# mimecan isoform X1 (XP_020941477.1) in Sus scrofa

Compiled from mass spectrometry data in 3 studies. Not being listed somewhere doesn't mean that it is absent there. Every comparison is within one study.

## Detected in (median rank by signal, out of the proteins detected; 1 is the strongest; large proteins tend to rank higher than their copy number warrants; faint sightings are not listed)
- skeletal muscle | no. 140 of 1800 (2 studies, 120 to 170)
- skeletal muscle (upper arm) | no. 140 of 1600 (1 study)
- biceps femoris muscle | no. 110 of 910 (1 study)
- skeletal muscle (thigh) | no. 170 of 1700 (1 study)
- triceps brachii muscle | no. 170 of 950 (1 study)
- maxillary alveolar bone | no. 120 of 430 (1 study)
- mandibular alveolar bone | no. 190 of 400 (1 study)
- heart | no. 550 of 1300 (2 studies, 320 to 770)

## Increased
- DMD exon 52 deletion vs wild type, older than 6 months, in skeletal muscle of domestic pigs: 2.9× (n=2)